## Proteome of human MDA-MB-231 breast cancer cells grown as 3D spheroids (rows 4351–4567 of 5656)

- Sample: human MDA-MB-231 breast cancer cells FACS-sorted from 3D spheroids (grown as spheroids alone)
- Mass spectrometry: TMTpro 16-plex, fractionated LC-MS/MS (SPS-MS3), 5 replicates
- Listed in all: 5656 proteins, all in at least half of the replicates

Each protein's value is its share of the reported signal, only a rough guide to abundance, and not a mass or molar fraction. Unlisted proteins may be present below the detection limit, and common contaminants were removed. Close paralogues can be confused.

| rank | gene | protein id | protein name | share (ppm) | seen in |
| --- | --- | --- | --- | --- | --- |
| 4351 | ZC3H12A | Q5D1E8 | Endoribonuclease ZC3H12A | 17 | 3/5 |
| 4352 | RC3H2 | Q9HBD1 | Roquin-2 | 17 | 5/5 |
| 4353 | SMAD2 | Q15796 | Mothers against decapentaplegic homolog 2 | 17 | 5/5 |
| 4354 | CEP135 | Q66GS9 | Centrosomal protein of 135 kDa | 17 | 5/5 |
| 4355 | MSANTD2 | Q6P1R3 | Myb/SANT-like DNA-binding domain-containing protein 2 | 17 | 3/5 |
| 4356 | ISG20L2 | Q9H9L3 | Interferon-stimulated 20 kDa exonuclease-like 2 | 17 | 3/5 |
| 4357 | HMOX2 | P30519 | Heme oxygenase 2 | 17 | 5/5 |
| 4358 | DPCD | Q9BVM2 | Protein DPCD | 17 | 5/5 |
| 4359 | ZFP36L2 | P47974 | mRNA decay activator protein ZFP36L2 | 17 | 5/5 |
| 4360 | TIMM10B | Q9Y5J6 | Mitochondrial import inner membrane translocase subunit Tim10 B | 17 | 3/5 |
| 4361 | SEC14L1 | Q92503 | SEC14-like protein 1 | 17 | 5/5 |
| 4362 | RNF169 | Q8NCN4 | E3 ubiquitin-protein ligase RNF169 | 17 | 5/5 |
| 4363 | CORO2A | Q92828 | Coronin-2A | 17 | 3/5 |
| 4364 | APOBEC3F | Q8IUX4 | DNA dC->dU-editing enzyme APOBEC-3F | 17 | 3/5 |
| 4365 | P4HTM | Q9NXG6 | Transmembrane prolyl 4-hydroxylase | 17 | 5/5 |
| 4366 | CCM2 | Q9BSQ5 | Cerebral cavernous malformations 2 protein | 17 | 5/5 |
| 4367 | RAP2C | Q9Y3L5 | Ras-related protein Rap-2c | 17 | 3/5 |
| 4368 | EMSY | Q7Z589 | BRCA2-interacting transcriptional repressor EMSY | 17 | 5/5 |
| 4369 | SOX17 | Q9H6I2 | Transcription factor SOX-17 | 17 | 3/5 |
| 4370 | CDYL | Q9Y232 | Chromodomain Y-like protein | 17 | 3/5 |
| 4371 | ARHGAP39 | Q9C0H5 | Rho GTPase-activating protein 39 | 17 | 3/5 |
| 4372 | SRPK2 | P78362 | SRSF protein kinase 2 | 17 | 5/5 |
| 4373 | MEF2D | Q14814 | Myocyte-specific enhancer factor 2D | 17 | 5/5 |
| 4374 | CEP192 | Q8TEP8 | Centrosomal protein of 192 kDa | 17 | 3/5 |
| 4375 | AGAP3 | Q96P47 | Arf-GAP with GTPase, ANK repeat and PH domain-containing protein 3 | 17 | 5/5 |
| 4376 | THEMIS | Q8N1K5 | Protein THEMIS | 17 | 3/5 |
| 4377 | TBC1D24 | Q9ULP9 | TBC1 domain family member 24 | 17 | 5/5 |
| 4378 | DHCR7 | Q9UBM7 | 7-dehydrocholesterol reductase | 17 | 3/5 |
| 4379 | SNX24 | Q9Y343 | Sorting nexin-24 | 17 | 5/5 |
| 4380 | XYLT2 | B4DT06 | Xylosyltransferase 2 | 17 | 5/5 |
| 4381 | RPL22L1 | Q6P5R6 | Ribosomal protein eL22-like | 17 | 3/5 |
| 4382 | TNFAIP3 | P21580 | Tumor necrosis factor alpha-induced protein 3 | 17 | 3/5 |
| 4383 | SH2D3A | Q9BRG2 | SH2 domain-containing protein 3A | 17 | 3/5 |
| 4384 | SMARCAD1 | Q9H4L7 | SWI/SNF-related matrix-associated actin-dependent regulator of chromatin subfamily A containing DEAD/H box 1 | 17 | 5/5 |
| 4385 | C11orf54 | Q9H0W9 | Ester hydrolase C11orf54 | 17 | 5/5 |
| 4386 | THTPA | Q9BU02 | Thiamine-triphosphatase | 17 | 5/5 |
| 4387 | ATG9A | Q7Z3C6 | Autophagy-related protein 9A | 17 | 5/5 |
| 4388 | CPS1 | P31327 | Carbamoyl-phosphate synthase [ammonia], mitochondrial | 17 | 5/5 |
| 4389 | KCTD14 | Q9BQ13 | BTB/POZ domain-containing protein KCTD14 | 17 | 3/5 |
| 4390 | IFT80 | Q9P2H3 | Intraflagellar transport protein 80 homolog | 17 | 3/5 |
| 4391 | NAT1 | P18440 | Arylamine N-acetyltransferase 1 | 17 | 5/5 |
| 4392 | RPLP1 | P05386 | Large ribosomal subunit protein P1 | 17 | 5/5 |
| 4393 | BRD7 | Q9NPI1 | Bromodomain-containing protein 7 | 17 | 3/5 |
| 4394 | BMP2K | Q9NSY1 | BMP-2-inducible protein kinase | 17 | 5/5 |
| 4395 | D2HGDH | Q8N465 | D-2-hydroxyglutarate dehydrogenase, mitochondrial | 17 | 5/5 |
| 4396 | COMMD6 | Q7Z4G1 | COMM domain-containing protein 6 | 17 | 3/5 |
| 4397 | KIF3C | O14782 | Kinesin-like protein KIF3C | 17 | 3/5 |
| 4398 | SDAD1 | Q9NVU7 | Protein SDA1 homolog | 17 | 5/5 |
| 4399 | ZWILCH | Q9H900 | Protein zwilch homolog | 17 | 5/5 |
| 4400 | APTX | Q7Z2E3 | Aprataxin | 17 | 3/5 |
| 4401 | CCDC97 | Q96F63 | Coiled-coil domain-containing protein 97 | 17 | 5/5 |
| 4402 | SUPT7L | O94864 | STAGA complex 65 subunit gamma | 17 | 3/5 |
| 4403 | CWF19L2 | Q2TBE0 | CWF19-like protein 2 | 17 | 3/5 |
| 4404 | GLTP | Q9NZD2 | Glycolipid transfer protein | 16 | 5/5 |
| 4405 | NF2 | P35240 | Merlin | 16 | 5/5 |
| 4406 | FGD1 | P98174 | FYVE, RhoGEF and PH domain-containing protein 1 | 16 | 3/5 |
| 4407 | PLEKHA2 | Q9HB19 | Pleckstrin homology domain-containing family A member 2 | 16 | 5/5 |
| 4408 | FGFR1OP2 | Q9NVK5 | FGFR1 oncogene partner 2 | 16 | 3/5 |
| 4409 | PPP1R12B | O60237 | Protein phosphatase 1 regulatory subunit 12B | 16 | 3/5 |
| 4410 | SPATS2 | Q86XZ4 | Spermatogenesis-associated serine-rich protein 2 | 16 | 5/5 |
| 4411 | PTAR1 | Q7Z6K3 | Protein prenyltransferase alpha subunit repeat-containing protein 1 | 16 | 3/5 |
| 4412 | ACTR1B | P42025 | Beta-centractin | 16 | 5/5 |
| 4413 | SCAPER | Q9BY12 | S phase cyclin A-associated protein in the endoplasmic reticulum | 16 | 3/5 |
| 4414 | SERPINF1 | P36955 | Pigment epithelium-derived factor | 16 | 3/5 |
| 4415 | PMS2 | P54278 | Mismatch repair endonuclease PMS2 | 16 | 5/5 |
| 4416 | PDE5A | O76074 | cGMP-specific 3',5'-cyclic phosphodiesterase | 16 | 3/5 |
| 4417 | PIK3C2B | O00750 | Phosphatidylinositol 4-phosphate 3-kinase C2 domain-containing subunit beta | 16 | 5/5 |
| 4418 | ANKRD27 | Q96NW4 | Ankyrin repeat domain-containing protein 27 | 16 | 5/5 |
| 4419 | GRN | P28799 | Progranulin | 16 | 5/5 |
| 4420 | WDR5 | P61964 | WD repeat-containing protein 5 | 16 | 5/5 |
| 4421 | ATG4B | Q9Y4P1 | Cysteine protease ATG4B | 16 | 5/5 |
| 4422 | ZBTB10 | Q96DT7 | Zinc finger and BTB domain-containing protein 10 | 16 | 5/5 |
| 4423 | RASAL1 | O95294 | RasGAP-activating-like protein 1 | 16 | 3/5 |
| 4424 | FAF2 | Q96CS3 | FAS-associated factor 2 | 16 | 3/5 |
| 4425 | PADI1 | Q9ULC6 | Protein-arginine deiminase type-1 | 16 | 3/5 |
| 4426 | STARD3NL | O95772 | STARD3 N-terminal-like protein | 16 | 3/5 |
| 4427 | NT5DC2 | Q9H857 | 5'-nucleotidase domain-containing protein 2 | 16 | 5/5 |
| 4428 | ATP6V0A1 | Q93050 | V-type proton ATPase 116 kDa subunit a 1 | 16 | 5/5 |
| 4429 | TDP2 | O95551 | Tyrosyl-DNA phosphodiesterase 2 | 16 | 5/5 |
| 4430 | KIAA0930 | Q6ICG6 | Uncharacterized protein KIAA0930 | 16 | 5/5 |
| 4431 | MRPL50 | Q8N5N7 | Large ribosomal subunit protein mL50 | 16 | 3/5 |
| 4432 | AGTRAP | Q6RW13 | Type-1 angiotensin II receptor-associated protein | 16 | 5/5 |
| 4433 | RNF14 | Q9UBS8 | E3 ubiquitin-protein ligase RNF14 | 16 | 5/5 |
| 4434 | DAGLB | Q8NCG7 | Diacylglycerol lipase-beta | 16 | 3/5 |
| 4435 | APPBP2 | Q92624 | Amyloid protein-binding protein 2 | 16 | 5/5 |
| 4436 | MAGI3 | Q5TCQ9 | Membrane-associated guanylate kinase, WW and PDZ domain-containing protein 3 | 16 | 3/5 |
| 4437 | RIOK1 | Q9BRS2 | Serine/threonine-protein kinase RIO1 | 16 | 5/5 |
| 4438 | DDB2 | Q92466 | DNA damage-binding protein 2 | 16 | 5/5 |
| 4439 | RIOK3 | O14730 | Serine/threonine-protein kinase RIO3 | 16 | 3/5 |
| 4440 | BABAM2 | Q9NXR7 | BRISC and BRCA1-A complex member 2 | 16 | 5/5 |
| 4441 | RECQL5 | O94762 | ATP-dependent DNA helicase Q5 | 16 | 3/5 |
| 4442 | PHF6 | Q8IWS0 | PHD finger protein 6 | 16 | 5/5 |
| 4443 | S100A2 | P29034 | Protein S100-A2 | 16 | 5/5 |
| 4444 | GAN | Q9H2C0 | Gigaxonin | 16 | 5/5 |
| 4445 | BOLA1 | Q9Y3E2 | BolA-like protein 1 | 16 | 3/5 |
| 4446 | ZFYVE26 | Q68DK2 | Zinc finger FYVE domain-containing protein 26 | 16 | 3/5 |
| 4447 | FBXO9 | Q9UK97 | F-box only protein 9 | 16 | 5/5 |
| 4448 | EMC7 | Q9NPA0 | Endoplasmic reticulum membrane protein complex subunit 7 | 16 | 3/5 |
| 4449 | PHLDA1 | Q8WV24 | Pleckstrin homology-like domain family A member 1 | 16 | 3/5 |
| 4450 | HIRA | P54198 | Protein HIRA | 16 | 3/5 |
| 4451 | DDHD1 | Q8NEL9 | Phospholipase DDHD1 | 16 | 5/5 |
| 4452 | RBM18 | Q96H35 | Probable RNA-binding protein 18 | 16 | 3/5 |
| 4453 | KDM8 | Q8N371 | Bifunctional peptidase and arginyl-hydroxylase JMJD5 | 16 | 3/5 |
| 4454 | ZCCHC4 | Q9H5U6 | rRNA N(6)-adenosine-methyltransferase ZCCHC4 | 16 | 3/5 |
| 4455 | MTHFR | P42898 | Methylenetetrahydrofolate reductase (NADPH) | 16 | 5/5 |
| 4456 | TMEM192 | Q8IY95 | Transmembrane protein 192 | 16 | 5/5 |
| 4457 | HSCB | Q8IWL3 | Iron-sulfur cluster co-chaperone protein HscB | 16 | 3/5 |
| 4458 | YIPF4 | Q9BSR8 | Protein YIPF4 | 16 | 5/5 |
| 4459 | ZMIZ1 | Q9ULJ6 | Zinc finger MIZ domain-containing protein 1 | 16 | 5/5 |
| 4460 | TRIM5 | Q9C035 | Tripartite motif-containing protein 5 | 16 | 3/5 |
| 4461 | TMEM106B | Q9NUM4 | Transmembrane protein 106B | 16 | 3/5 |
| 4462 | GLUL | P15104 | Glutamine synthetase | 16 | 5/5 |
| 4463 | MYD88 | Q99836 | Myeloid differentiation primary response protein MyD88 | 16 | 5/5 |
| 4464 | SLC39A6 | Q13433 | Zinc transporter ZIP6 | 16 | 3/5 |
| 4465 | GTF2E2 | P29084 | Transcription initiation factor IIE subunit beta | 16 | 5/5 |
| 4466 | NFYB | P25208 | Nuclear transcription factor Y subunit beta | 16 | 5/5 |
| 4467 | CHD8 | Q9HCK8 | Chromodomain-helicase-DNA-binding protein 8 | 16 | 5/5 |
| 4468 | RRP8 | O43159 | Ribosomal RNA-processing protein 8 | 16 | 5/5 |
| 4469 | CLASRP | Q8N2M8 | CLK4-associating serine/arginine rich protein | 16 | 5/5 |
| 4470 | MARF1 | Q9Y4F3 | Meiosis regulator and mRNA stability factor 1 | 16 | 3/5 |
| 4471 | PUM2 | Q8TB72 | Pumilio homolog 2 | 16 | 5/5 |
| 4472 | POLR3GL | Q9BT43 | DNA-directed RNA polymerase III subunit RPC7-like | 16 | 3/5 |
| 4473 | ZBTB11 | O95625 | Zinc finger and BTB domain-containing protein 11 | 16 | 3/5 |
| 4474 | ZNF668 | Q96K58 | Zinc finger protein 668 | 16 | 3/5 |
| 4475 | CDC42BPG | Q6DT37 | Serine/threonine-protein kinase MRCK gamma | 16 | 5/5 |
| 4476 | FBXL12 | Q9NXK8 | F-box/LRR-repeat protein 12 | 16 | 3/5 |
| 4477 | ABL1 | P00519 | Tyrosine-protein kinase ABL1 | 15 | 5/5 |
| 4478 | TNFRSF21 | O75509 | Tumor necrosis factor receptor superfamily member 21 | 15 | 3/5 |
| 4479 | CRBN | Q96SW2 | Protein cereblon | 15 | 5/5 |
| 4480 | SBNO2 | Q9Y2G9 | Protein strawberry notch homolog 2 | 15 | 3/5 |
| 4481 | GEMIN2 | O14893 | Gem-associated protein 2 | 15 | 3/5 |
| 4482 | TMEM30A | Q9NV96 | Cell cycle control protein 50A | 15 | 3/5 |
| 4483 | RBM45 | Q8IUH3 | RNA-binding protein 45 | 15 | 5/5 |
| 4484 | POLR3F | Q9H1D9 | DNA-directed RNA polymerase III subunit RPC6 | 15 | 5/5 |
| 4485 | FERMT1 | Q9BQL6 | Fermitin family homolog 1 | 15 | 5/5 |
| 4486 | TIMM50 | Q3ZCQ8 | Mitochondrial import inner membrane translocase subunit TIM50 | 15 | 5/5 |
| 4487 | SDHAF1 | A6NFY7 | Succinate dehydrogenase assembly factor 1, mitochondrial | 15 | 3/5 |
| 4488 | POU2F1 | P14859 | POU domain, class 2, transcription factor 1 | 15 | 5/5 |
| 4489 | BID | P55957 | BH3-interacting domain death agonist | 15 | 5/5 |
| 4490 | LMBRD1 | Q9NUN5 | Lysosomal cobalamin transport escort protein LMBD1 | 15 | 5/5 |
| 4491 | DPP10 | Q8N608 | Inactive dipeptidyl peptidase 10 | 15 | 3/5 |
| 4492 | CHM | P24386 | Rab proteins geranylgeranyltransferase component A 1 | 15 | 5/5 |
| 4493 | BRD3 | Q15059 | Bromodomain-containing protein 3 | 15 | 5/5 |
| 4494 | DCAF11 | Q8TEB1 | DDB1- and CUL4-associated factor 11 | 15 | 5/5 |
| 4495 | FHL3 | Q13643 | Four and a half LIM domains protein 3 | 15 | 3/5 |
| 4496 | KIAA2013 | Q8IYS2 | Uncharacterized protein KIAA2013 | 15 | 5/5 |
| 4497 | MON1B | Q7L1V2 | Vacuolar fusion protein MON1 homolog B | 15 | 5/5 |
| 4498 | MCC | P23508 | Colorectal mutant cancer protein | 15 | 3/5 |
| 4499 | SPG21 | Q9NZD8 | Maspardin | 15 | 5/5 |
| 4500 | IFT22 | Q9H7X7 | Intraflagellar transport protein 22 homolog | 15 | 3/5 |
| 4501 | STAT5B | P51692 | Signal transducer and activator of transcription 5B | 15 | 5/5 |
| 4502 | SOAT1 | P35610 | Sterol O-acyltransferase 1 | 15 | 3/5 |
| 4503 | TDRKH | Q9Y2W6 | Tudor and KH domain-containing protein | 15 | 3/5 |
| 4504 | DMAC2L | Q99766 | ATP synthase subunit s, mitochondrial | 15 | 5/5 |
| 4505 | PLCG2 | P16885 | 1-phosphatidylinositol 4,5-bisphosphate phosphodiesterase gamma-2 | 15 | 3/5 |
| 4506 | SHKBP1 | Q8TBC3 | SH3KBP1-binding protein 1 | 15 | 5/5 |
| 4507 | STX3 | Q13277 | Syntaxin-3 | 15 | 5/5 |
| 4508 | DXO | O77932 | Decapping and exoribonuclease protein | 15 | 5/5 |
| 4509 | PRXL2B | Q8TBF2 | Prostamide/prostaglandin F synthase | 15 | 5/5 |
| 4510 | CRIPT | Q9P021 | Cysteine-rich PDZ-binding protein | 15 | 5/5 |
| 4511 | ATXN1 | P54253 | Ataxin-1 | 15 | 5/5 |
| 4512 | NR3C1 | P04150 | Glucocorticoid receptor | 15 | 5/5 |
| 4513 | PHC2 | Q8IXK0 | Polyhomeotic-like protein 2 | 15 | 5/5 |
| 4514 | POP7 | O75817 | Ribonuclease P protein subunit p20 | 15 | 5/5 |
| 4515 | SUMO3 | P55854 | Small ubiquitin-related modifier 3 | 15 | 3/5 |
| 4516 | ARHGAP31 | Q2M1Z3 | Rho GTPase-activating protein 31 | 15 | 3/5 |
| 4517 | THAP12 | O43422 | 52 kDa repressor of the inhibitor of the protein kinase | 15 | 5/5 |
| 4518 | DTNBP1 | Q96EV8 | Dysbindin | 15 | 5/5 |
| 4519 | DNAJB2 | P25686 | DnaJ homolog subfamily B member 2 | 15 | 3/5 |
| 4520 | MPHOSPH9 | Q99550 | M-phase phosphoprotein 9 | 15 | 3/5 |
| 4521 | FANCD2 | Q9BXW9 | Fanconi anemia group D2 protein | 15 | 3/5 |
| 4522 | AGO3 | Q9H9G7 | Protein argonaute-3 | 15 | 3/5 |
| 4523 | GLE1 | Q53GS7 | mRNA export factor GLE1 | 15 | 5/5 |
| 4524 | TOMM40 | O96008 | Mitochondrial import receptor subunit TOM40 homolog | 15 | 5/5 |
| 4525 | NSUN4 | Q96CB9 | 5-cytosine rRNA methyltransferase NSUN4 | 15 | 5/5 |
| 4526 | LMAN2L | Q9H0V9 | VIP36-like protein | 15 | 3/5 |
| 4527 | ABHD12 | A0A5F9ZH49 | Lysophosphatidylserine lipase ABHD12 | 15 | 5/5 |
| 4528 | CTU1 | Q7Z7A3 | Cytoplasmic tRNA 2-thiolation protein 1 | 15 | 3/5 |
| 4529 | TRIM4 | Q9C037 | E3 ubiquitin-protein ligase TRIM4 | 15 | 5/5 |
| 4530 | CKAP2 | Q8WWK9 | Cytoskeleton-associated protein 2 | 15 | 3/5 |
| 4531 | CHML | P26374 | Rab proteins geranylgeranyltransferase component A 2 | 15 | 5/5 |
| 4532 | PDCD2 | Q16342 | Programmed cell death protein 2 | 15 | 5/5 |
| 4533 | PGPEP1 | Q9NXJ5 | Pyroglutamyl-peptidase 1 | 15 | 5/5 |
| 4534 | PGRMC1 | O00264 | Membrane-associated progesterone receptor component 1 | 15 | 5/5 |
| 4535 | NEK1 | Q96PY6 | Serine/threonine-protein kinase Nek1 | 15 | 3/5 |
| 4536 | C5orf22 | Q49AR2 | UPF0489 protein C5orf22 | 15 | 5/5 |
| 4537 | RBM15B | Q8NDT2 | Putative RNA-binding protein 15B | 15 | 3/5 |
| 4538 | SYNPO | Q8N3V7 | Synaptopodin | 15 | 3/5 |
| 4539 | MSH3 | P20585 | DNA mismatch repair protein Msh3 | 15 | 5/5 |
| 4540 | CGGBP1 | Q9UFW8 | CGG triplet repeat-binding protein 1 | 15 | 5/5 |
| 4541 | BCL7A | Q4VC05 | B-cell CLL/lymphoma 7 protein family member A | 15 | 5/5 |
| 4542 | ACP6 | Q9NPH0 | Lysophosphatidic acid phosphatase type 6 | 15 | 5/5 |
| 4543 | RPL29 | P47914 | Large ribosomal subunit protein eL29 | 15 | 3/5 |
| 4544 | VPS37B | Q9H9H4 | Vacuolar protein sorting-associated protein 37B | 15 | 3/5 |
| 4545 | ZDHHC5 | Q9C0B5 | Palmitoyltransferase ZDHHC5 | 15 | 5/5 |
| 4546 | CIAO3 | Q9H6Q4 | Cytosolic iron-sulfur assembly component 3 | 15 | 5/5 |
| 4547 | HSBP1 | O75506 | Heat shock factor-binding protein 1 | 15 | 3/5 |
| 4548 | PCSK9 | Q8NBP7 | Proprotein convertase subtilisin/kexin type 9 | 15 | 3/5 |
| 4549 | MAP3K4 | Q9Y6R4 | Mitogen-activated protein kinase kinase kinase 4 | 15 | 3/5 |
| 4550 | DDX60 | Q8IY21 | Probable ATP-dependent RNA helicase DDX60 | 15 | 3/5 |
| 4551 | PTPRE | P23469 | Receptor-type tyrosine-protein phosphatase epsilon | 15 | 3/5 |
| 4552 | STXBP5 | Q5T5C0 | Syntaxin-binding protein 5 | 15 | 3/5 |
| 4553 | NSD3 | Q9BZ95 | Histone-lysine N-methyltransferase NSD3 | 14 | 5/5 |
| 4554 | R3HCC1 | Q9Y3T6 | R3H and coiled-coil domain-containing protein 1 | 14 | 5/5 |
| 4555 | FBXO2 | Q9UK22 | F-box only protein 2 | 14 | 3/5 |
| 4556 | SDF2L1 | Q9HCN8 | Stromal cell-derived factor 2-like protein 1 | 14 | 5/5 |
| 4557 | FAM32A | Q9Y421 | Protein FAM32A | 14 | 5/5 |
| 4558 | FMN1 | Q68DA7 | Formin-1 | 14 | 3/5 |
| 4559 | MRPS11 | P82912 | Small ribosomal subunit protein uS11m | 14 | 5/5 |
| 4560 | HLCS | P50747 | Biotin--protein ligase | 14 | 5/5 |
| 4561 | RIPK2 | O43353 | Receptor-interacting serine/threonine-protein kinase 2 | 14 | 5/5 |
| 4562 | FMNL3 | Q8IVF7 | Formin-like protein 3 | 14 | 3/5 |
| 4563 | TBC1D8 | O95759 | TBC1 domain family member 8 | 14 | 3/5 |
| 4564 | ARMCX3 | Q9UH62 | Armadillo repeat-containing X-linked protein 3 | 14 | 3/5 |
| 4565 | GALNT6 | Q8NCL4 | Polypeptide N-acetylgalactosaminyltransferase 6 | 14 | 5/5 |
| 4566 | ERCC8 | Q13216 | DNA excision repair protein ERCC-8 | 14 | 3/5 |
| 4567 | TATDN2 | Q93075 | 3'-5' RNA nuclease TATDN2 | 14 | 3/5 |